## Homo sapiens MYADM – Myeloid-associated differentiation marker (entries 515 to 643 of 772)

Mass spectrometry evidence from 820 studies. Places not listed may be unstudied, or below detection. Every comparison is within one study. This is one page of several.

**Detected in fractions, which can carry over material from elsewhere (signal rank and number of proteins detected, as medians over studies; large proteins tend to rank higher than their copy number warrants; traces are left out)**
• pancreatic stellate cells, cell surface | rank 440 of 1800 (1 study)
• engineered vascular tissue, soluble extract | rank 970 of 8100 (1 study)
• K562 cells, mitochondria insoluble fraction | rank 560 of 2700 (1 study)
• HCT116 cells, membranes | rank 680 of 3800 (1 study)
• SK-N-BE(2)-C cells, plasma membrane | rank 770 of 4900 (1 study)
• cerebral cortex, microvessels | rank 860 of 6100 (1 study)
• ARPE-19 cells, early endosomes | rank 590 of 2600 (1 study)
• NGP cells, plasma membrane | rank 870 of 5500 (1 study)
• Kelly cells, plasma membrane | rank 680 of 3400 (1 study)
• HEK293T cells, lysosomes | rank 610 of 2600 (1 study)
• frontal cortex, sarkosyl-insoluble fraction | rank 570 of 2100 (1 study)
• IMR-5 cells, plasma membrane | rank 830 of 4500 (1 study)
• vascular smooth muscle cells, extracellular vesicles | rank 770 of 3900 (1 study)
• virions (Zaire ebolavirus with Homo sapiens) | rank 750 of 3300 (1 study)
• REH cells, cell surface | rank 620 of 2300 (1 study)
• KE-37 cells, centrosomes | rank 720 of 3000 (1 study)
• breast adipose tissue, extracellular vesicles | rank 640 of 2300 (1 study)
• induced pluripotent stem cells, mitochondria-enriched membranes | rank 780 of 3300 (1 study)
• U2OS cells, mitochondria-enriched membranes | rank 850 of 3900 (1 study)
• HCT116 cells, nucleus | rank 980 of 4700 (1 study)
• HEK293 cells, mitochondria | rank 1200 of 7000 (2 studies, 710 to 1800)
• MOLM-14 cells, extracellular vesicles | rank 810 of 2800 (1 study)
• IMR-90 cells, soluble fraction | rank 1300 of 7100 (1 study)
• engineered vascular tissue, ECM-enriched extract (guanidine) | rank 1600 of 7800 (1 study)
• HEK293F cells, nucleus | rank 1300 of 5100 (1 study)
• BLaER1 cells, chromatin | rank 1400 of 4800 (1 study)
• angular gyrus, sarkosyl-insoluble fraction | rank 1900 of 7500 (1 study)

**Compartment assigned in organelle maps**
• plasma membrane | Flp-In 293 cells, U2OS cells, iNeurons, A549 cells

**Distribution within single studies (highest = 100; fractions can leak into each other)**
• thyroid cancer cells 100, pleura cancer cell lines 47, pancreas cancer cell lines 23, ovary cancer cell lines 19, down to urinary tract cancer cells 7
• HBMEC/ciB cells plasma membrane 100, hCMEC/D3 cells plasma membrane 61, HBMEC/ciB cells crude membranes 45, hCMEC/D3 cells crude membranes 29
• hepatic stellate cells 100, liver sinusoidal endothelial cells 49, Kupffer cells 33, hepatocytes 4
• foreskin fibroblasts 100, embryoid bodies 85, embryonic stem cells 44
• REH cells cell surface 100, TOM-1 cells cell surface 53, BV-173 cells cell surface 44, SEM cells cell surface 37, down to KOPN-8 cells cell surface 10
• HL-60 cells 100, ML-2 cells 85, THP-1 cells 70, EOL-1 cells 64, down to PL-21 cells 11
• RPMI-7951 cells 100, SH-4 cells 41, A375 cells 36, G-361 cells 20, down to SK-MEL-3 cells 14
• SU.86.86 cells 100, KYSE-270 cells 44, COR-L24 cells 7, TT cells 1
• foreskin fibroblasts 100, embryonic stem cells 25, 2102Ep cells 23
• iPSC-derived endothelial cells 100, HUVEC 47, induced pluripotent stem cells 11
• fractions of trophectoderm stem cells: extracellular vesicles 100, whole 19, nanovesicles 19
• CAL-33 cells 100, SK-N-AS cells 73, Jurkat cells 44, HEK293T cells 13
• stromal vascular fraction 100, adipocytes 60, white adipose tissue 42
• SNU-387 cells 100, HLF cells 51, HLE cells 42, PLC/PRF/5 cells 37, down to PH5CH hepatocytes 16
• SW1990 cells 100, PANC-1 cells 67, HPAC cells 30, Panc 10.05 cells 28, down to AsPC-1 cells 13
• SNU-387 cells 100, HLF cells 51, HLE cells 42, PLC/PRF/5 cells 38, down to PH5CM-LTb1 cells 12
• NCI-H1975 cells culture medium 100, NCI-H23 cells culture medium 28, NCI-H1437 cells culture medium 17
• GIN31 cells 100, astrocytes 67, GIN28 cells 20, GIN8 cells 19
• astrocytes membranes 100, GIN31 cells membranes 97, GIN28 cells membranes 48, GIN8 cells membranes 36
• NIH:OVCAR-3 cells 100, JHOC-5 cells 78, SK-OV-3 cells 71, KURAMOCHI cells 37, down to OVSAHO cells 15
• gastric tumor stroma 100, gastric tumor tissue immune cells 34, gastric tumor tissue 10
• fractions of neural stem cells: nucleus 100, cytosol 36, whole 36
• MOLM-16 cells 100, NOMO-1 cells 90, K562 cells 27
• MDA-MB-231 cells 100, BT-549 cells 56, MCF10A cells 5
• fractions of MDA-MB-231 cells: motile vesicles 100, blebbisomes 58, large extracellular vesicles 49, small extracellular vesicles 36

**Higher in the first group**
• long-term zinc treatment vs untreated, in human 22Rv1 prostate cancer cells: 2.9× (n=3)
• CR-1-31-B (10 nM, 36 h) vs DMSO, in human A375 melanoma cells: 3.4× (n=4)
• CR-1-31-B (10 nM, 36 h) vs DMSO, in BRAF-inhibitor-resistant human A375R melanoma cells selected with PLX4032: 1.9× (n=4)
• BRAF-inhibitor-resistant A375R vs parental A375, both DMSO-treated, in BRAF-inhibitor-resistant human A375R melanoma cells selected with PLX4032 vs human A375 melanoma cells: 1.7× (n=4)
• influenza A virus infection (18 h) vs mock, in human A549 cells: 2.3× (n=3)
• osteogenic induction for 14 days vs growth medium (day 0), mock control cells, in human ASC/TERT1 adipose-derived mesenchymal stem cells carrying an empty vector: 4.2× (n=3)
• SARS-CoV-2 infection vs mock, both vehicle-treated, in primary normal human bronchial epithelial cells (NHBE) grown in culture: 2× (n=6)
• BT-549 triple-negative breast cancer cells vs non-tumorigenic MCF-10A cells, in human BT-549 breast cancer cells vs human MCF-10A breast epithelial cells: 13× (n=9)
• ancestral SARS-CoV-2 (3 days) vs not infected, in human Calu-3 lung adenocarcinoma cells: 1.6× (n=3)
• alpha variant SARS-CoV-2 (7 days) vs not infected, in human Calu-3 lung adenocarcinoma cells: 1.5× (n=3)
• embryoid body differentiation vs undifferentiated stem cells, in embryoid bodies differentiated from human H9 embryonic stem cells vs human H9 embryonic stem cells: 1.3× (n=3)
• embryoid body differentiation vs undifferentiated stem cells, in embryoid bodies differentiated from human HS980 embryonic stem cells vs human HS980 embryonic stem cells: 1.9× (n=3)
• Q-VD-OPh vs DMSO vehicle, in normal human epidermal keratinocytes cultured from neonatal foreskin: 1.7× (n=3)
• doxycycline-induced EWSR1-FLI1 knockdown vs untreated, in human EW-1 Ewing sarcoma cells with doxycycline-inducible EWSR1-FLI1 shRNA: 1.7× (n=3)
• p53 signature vs FOXJ1-negative epithelium, in laser-microdissected epithelial cells from human fallopian tube lesions and high-grade serous carcinoma: 1.5× (n=5)
• 10 uM niclosamide vs DMSO, in human foreskin fibroblasts (HFF): 2.5× (n=3, technical repeats)
• Alzheimer's disease (Braak 4-6) vs non-demented controls (Braak 0-3), in frontal cortex tissue homogenates from human donors: 2× (n=30)
• TGFB1 (10 ng/mL, 48 h) vs untreated, in human HCCLM3 hepatocellular carcinoma cells: 1.8× (n=3)
• auxin-induced UPF1 depletion (18 h) vs DMSO, in human HCT116 cells with auxin-inducible degron-tagged UPF1: 1.6× (n=5)
• auxin-induced UPF1 depletion (24 h) vs DMSO, in human HCT116 cells with auxin-inducible degron-tagged UPF1: 1.8× (n=4)
• MRPS27 knockout vs wild type, in human HEK293 cells: 3.9× (n=4)
• ATP5F1B knockout vs wild type, in human HEK293 cells: 2.3× (n=3)
• SDHA knockout vs control, in human HEK293 cells: 2.1× (n=3)
• hypoxia (1% O2, 1 week) vs normoxia (21% O2), in human HEK293 wild-type cells: 3.9× (n=3)
• NDUFAF4 knockout vs wild type, in human HEK293T cells: 1.6× (n=3)
• LYSET knockout vs wild type, in lysosomes purified from human HEK293T cells: 3.3× (n=3)
• MG132 (from 2 h after infection) vs no MG132, in vaccinia virus infection at 12 h, in human HFFF-TERT fibroblasts: 1.8× (n=3)
• Zika virus infection vs mock, in empty-vector control cells, in human Huh7.5 hepatoma cells transduced with lentivirus: 2.4× (n=4)
• dengue virus 2 infection vs mock, in empty-vector control cells, in human Huh7.5 hepatoma cells transduced with lentivirus: 2.3× (n=5)
• day 7 of neuronal induction vs undifferentiated iPSCs, in human iPSC-derived cells carrying doxycycline-inducible NGN2, cultured feeder-free: 1.7× (n=3)
• day 14 of neuronal induction vs undifferentiated iPSCs, in human iPSC-derived cells carrying doxycycline-inducible NGN2, cultured feeder-free: 2.6× (n=3)
• pro-fibrotic conditions (no bFGF, higher seeding density) vs control (bFGF), in decellularized extracellular matrix deposited by iPSC-derived cardiac fibroblasts: 2.3× (n=3)
• iPSC-derived endothelial cells (day 21) vs undifferentiated iPSCs, in human iPSC-derived endothelial cells vs human induced pluripotent stem cells: 9.7× (n=3)
• day 17 of differentiation vs day 0, in human induced pluripotent stem cells differentiated into keratinocytes in culture: 5× (n=5)
• day 7 of neuronal differentiation vs undifferentiated iPSCs, in human KOLF2.1J iPSCs differentiated into neurons in culture: 4.4× (n=5)
• day 10 of neuronal differentiation vs undifferentiated iPSCs, in human KOLF2.1J iPSCs differentiated into neurons in culture: 3.2× (n=5)
• day 14 of neuronal differentiation vs undifferentiated iPSCs, in human KOLF2.1J iPSCs differentiated into neurons in culture: 4.3× (n=5)
• day 21 of neuronal differentiation vs undifferentiated iPSCs, in human KOLF2.1J iPSCs differentiated into neurons in culture: 3.7× (n=5)
• day 28 of neuronal differentiation vs undifferentiated iPSCs, in human KOLF2.1J iPSCs differentiated into neurons in culture: 3.1× (n=5)
• day 4 of differentiation vs day 0 iPSCs, in human Ff-I01 iPSCs differentiated into hepatocyte-like cells in 2D culture: 5.8× (n=2)
• day 7 of differentiation vs day 0 iPSCs, in human Ff-I01 iPSCs differentiated into hepatocyte-like cells in 2D culture: 4.3× (n=3)
• day 9 of differentiation vs day 0 iPSCs, in human Ff-I01 iPSCs differentiated into hepatocyte-like cells in 2D culture: 2.8× (n=3)
• day 11 of differentiation vs day 0 iPSCs, in human Ff-I01 iPSCs differentiated into hepatocyte-like cells in 2D culture: 2.3× (n=3); this study has 2 more such comparisons
• activation for 6 h vs unstimulated, in human Jurkat T cells: 2.3× (n=3)
• activation for 18 h vs unstimulated, in human Jurkat T cells: 2.2× (n=3)
• chronic BRAF-inhibitor resistant vs parental, both DMSO-treated, in human K029A melanoma cells: 3.1× (n=3)
• day 34 vs day 22 of differentiation, in kidney organoids differentiated from human induced pluripotent stem cells: 2.3× (n=3)
• LNCaP prostate cancer cells vs benign RWPE-1 cells, both in MEM, in human LNCaP prostate cancer cells vs human RWPE-1 benign prostate epithelial cells: 1.7× (n=3)
• day 15 of differentiation vs day 0, wild type, in human LUHMES cells differentiated towards neurons in culture: 2.6× (n=3)
• TGF-β1 (10 days) vs untreated, in human MCF10A cells: 1.7× (n=2)
• ruxolitinib vs untreated, both in hypoxia (1% O2), in mitochondria isolated from human MCF-7 cells: 1.6×
• palbociclib (7 days) vs DMSO, in serum-containing medium, in human MDA-MB-231 breast cancer cells: 2.7× (n=2)
• palbociclib (7 days) vs DMSO, serum-free medium for the last 24 h, in human MDA-MB-231 breast cancer cells: 2× (n=3)
• MDA-MB-231 triple-negative breast cancer cells vs non-tumorigenic MCF-10A cells, in human MDA-MB-231 breast cancer cells vs human MCF-10A breast epithelial cells: 22× (n=9)
• CAF-induced MDSC vs immature dendritic cells, in monocyte-derived myeloid cells from healthy human blood donors: 2.6× (n=3)
• day 10 vs day 1 of differentiation, without IGF1, in primary human myotubes differentiated in culture from skeletal muscle myoblasts in serum-free medium: 1.7× (n=4)
• day 10 vs day 1 of differentiation, with IGF1, in primary human myotubes differentiated in culture from skeletal muscle myoblasts in serum-free medium: 1.6× (n=4)
• ALKAL2 with lorlatinib vs ALKAL2 alone, 24 h, in human NB1 neuroblastoma cells: 1.4× (n=2)
• wheldone (1 µM, 24 h) vs DMSO, in human OVCAR3 ovarian cancer cells: 2.1× (n=3)
• RMC-7977 (168 h) vs DMSO, in human PANC-1 pancreatic cancer cells: 2× (n=3)
• JWJ-01-306 (5 days) vs DMSO, in human pancreatic ductal adenocarcinoma cells: 1.6× (n=3)
• PC3 prostate cancer cells vs benign RWPE-1 cells, both in MEM, in human PC3 prostate cancer cells vs human RWPE-1 benign prostate epithelial cells: 4.1× (n=3)
• signet ring carcinoma cells vs non-cancerous epithelial cells, in laser-microdissected cells from formalin-fixed prostate tissue of a patient with signet ring cell carcinoma: 2.6× (n=3)
• palbociclib 6 days vs 2 days, in human RPE1 cells arrested in G1 with palbociclib: 1.5× (n=3)
• 10 µM TBBPA vs DMSO (8 days), in in vitro differentiated human SGBS adipocytes: 1.5× (n=4)
• retinoic acid (7 days) vs vehicle, in human SH-SY5Y neuroblastoma cells: quantified only in RA 7 d (n=3)
• retinoic acid in 10% FBS for 6 days vs undifferentiated, in human SH-SY5Y neuroblastoma cells: 11× (n=3)
• retinoic acid then retinoic acid plus TPA in 10% FBS for 6 days vs undifferentiated, in human SH-SY5Y neuroblastoma cells: 9.5× (n=3)
• retinoic acid in 3% FBS for 6 days vs undifferentiated, in human SH-SY5Y neuroblastoma cells: 11× (n=3)
• retinoic acid then retinoic acid plus TPA in 3% FBS for 6 days vs undifferentiated, in human SH-SY5Y neuroblastoma cells: 7.3× (n=3)
• differentiation for 10 days vs undifferentiated, wild type, in human SH-SY5Y neuroblastoma cells: 1.7× (n=3)
• 500 nM decitabine vs untreated, in human SKOV3-IP1 ovarian cancer cells: 1.9× (n=3)
• sham-irradiated cultures at 7 days vs 1 day, in 3D aggregates of human embryonic stem cell-derived cardiomyocytes (H9 line), 60 days old: 2.2× (n=5)
• MZ1-resistant vs parental, in human SUM159 breast cancer cells: 2.7× (n=4)
• doxycycline-induced EWSR1-FLI1 knockdown vs untreated, in human TC-32 Ewing sarcoma cells with doxycycline-inducible EWSR1-FLI1 shRNA: 1.6× (n=3)
• TNF plus cycloheximide (4 h) vs before treatment, in culture supernatant of human THP-1 cells: 7.9× (n=4)